# PMPCB, Mitochondrial-processing peptidase subunit beta in Sus scrofa [A0A480T8S4]

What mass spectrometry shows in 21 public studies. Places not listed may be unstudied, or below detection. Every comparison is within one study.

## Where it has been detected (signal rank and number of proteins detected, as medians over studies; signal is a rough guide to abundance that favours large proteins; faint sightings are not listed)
* granulosa cells [#430 of 3100 (1 study)]
* oocytes [#360 of 1700 (1 study)]
* anterior pituitary cells [#740 of 6400 (1 study)]
* pancreatic ductal organoids [#1200 of 8300 (1 study)]
* ileum [#790 of 3300 (1 study)]
* pituitary gland [#1100 of 6400 (1 study)]
* IPEC-J2 cells (Sus scrofa with Salmonella enterica) [#780 of 2100 (1 study)]
* liver [#1400 of 5600 (1 study)]
* IPEC-J2 cells [#930 of 2000 (1 study)]
* heart [#1000 of 2400 (1 study)]
* kidney [#1200 of 3300 (1 study)]
* heart left ventricle [#1200 of 2400 (2 studies, 850 to 1500)]
* duodenum [#1500 of 3500 (1 study)]
* lung [#1900 of 4600 (1 study)]
* longissimus dorsi muscle [#2100 of 5100 (1 study)]
* cerebral cortex [#2000 of 4600 (1 study)]
* pancreas [#2400 of 6500 (2 studies, 1900 to 2900)]
* skeletal muscle [#1700 of 3000 (1 study)]
* caudate nucleus [#2200 of 5100 (1 study)]
* peripheral blood mononuclear cells [#1700 of 2800 (1 study)]
* jejunum [#2000 of 3500 (1 study)]
* cecum [#2200 of 3500 (1 study)]
* lung [#3000 of 6100 (1 study)]
* endometrium [#3300 of 5100 (1 study)]